## Small molecules in culture medium from human Caco-2 intestinal cells given a buffer control

Caco-2 is a human colorectal adenocarcinoma line widely used as a model of intestinal epithelium, because it differentiates into enterocyte-like cells in culture. In this sample the cells received only the buffer used to deliver a protein called Bxa, as the untreated reference. Culture supernatant was extracted with isopropanol and analysed by hydrophilic-interaction LC-MS in positive mode against a library of known metabolites.

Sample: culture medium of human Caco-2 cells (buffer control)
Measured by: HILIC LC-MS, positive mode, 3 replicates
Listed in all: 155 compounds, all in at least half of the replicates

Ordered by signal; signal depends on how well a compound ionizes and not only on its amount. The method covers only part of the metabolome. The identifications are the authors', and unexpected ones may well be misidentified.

Thiamine; Nicotinamide; Isoleucine; Leucine; LPC 16:0; N6,N6,N6-Trimethyllysine; Cystine; Hypoxanthine; LPC 18:3; N1-Acetylspermidine; Pseudouridine; Xanthine; N6,N6-Dimethyllysine; Uric acid; Allantoin; LPC 18:1.
Homoarginine; Methylimidazoleacetic acid; SM with a 18:0 acyl chain; LPC 16:1; SM with a 22:1 acyl chain; N6-Methyllysine; Arginine; Glutamine; N2,N2-Dimethylguanosine; N-Acetylornithine; Gly-Gly; N-Acetylputrescine; LPC 18:0; Cytidine; SM with a 18:1 acyl chain; Phenylalanine.
LPC 14:0; Phosphocholine; Lysine; Urocanic acid; Betaine; N-Lauroylglycine; PC O-38:6; N-Acetylaspartic acid; CAR 5:0;DC; Biliverdin; Histidine; PC O-36:5; LPC 20:3; Glycocholic acid; PC 34:3; Tyramine.
N-Acetyltryptophan; N4-Acetylcytidine; Glycerophosphocholine; N6-Acetyllysine; Tyrosine; PE 38:4; Creatinine; Tryptophan; CAR 2:0; LPC 22:6; Myristoleic acid; PE P-36:5; LPC 20:5; PE P-38:5; Proline; Methionine.
Carnitine; Ribothymidine; Valine; N-Acetylleucine; Imidazolepropionic acid; Indole; Indoleacetic acid; Biopterin; ADMA; Biotin; CAR DC 3:0;Me; Linoleoyl ethanolamide; 5'-Methylthioadenosine; Creatine; PE 36:2; CAR 4:0.
Histidinol; Inosine; CAR 3:0; Guanine; PE P-38:7; PC 34:4; PC O-34:3; Imidazoleacetic acid; Glu-Lys; LPE 16:0; Pyridoxamine; N-Acetylserotonin; Caprylic acid; N-alpha-Acetylarginine; Pterin; C-Glycosyltryptophan.
N-Acetylalanine; Tryptamine; Deoxyguanosine; Pro-Gly; PE 38:6; N1,N12-Diacetylspermine; Alanine; Threonine; Phytosphingosine; CAR 14:2; Guanosine; Agmatine; CAR 5:0; Acisoga; LPE 16:1; N-Acetylgalactosamine.
Glucose; PE P-36:3; Methyl N-methylanthranilate; SM with a 14:0 acyl chain; Cytosine; Ectoine; Spermidine; Carnosine; Arachidoyl ethanolamide; Ornithine; NMMA; Kynurenic acid; Citrulline; Adenosine; Methylguanidine; Serine.
Hydroxyproline; Taurine; Xanthosine; CAR 6:0; N-Methylhistamine; Asparagine; Methionine sulfoxide; CAR 4:0;OH; Dimethylglycine; Thyroxine; CAR 5:1; Anserine; CAR 7:0; CAR 18:1; SDMA; CAR 16:0.
Glycine; CAR 10:0; CAR 12:0; CAR 9:0; Serotonin; N-Carbamoyl-beta-alanine; Anthranilic acid; CAR 12:1; Histamine; Pyroglutamic acid; Choline: seen in 2 of 3.

Medium components lead the list: thiamine, nicotinamide, isoleucine and leucine are well ahead of everything else. Purine breakdown products such as hypoxanthine, xanthine, uric acid and allantoin are readily detected, along with modified nucleosides like pseudouridine. Because each compound ionizes differently, peak areas cannot be compared directly as amounts between compounds.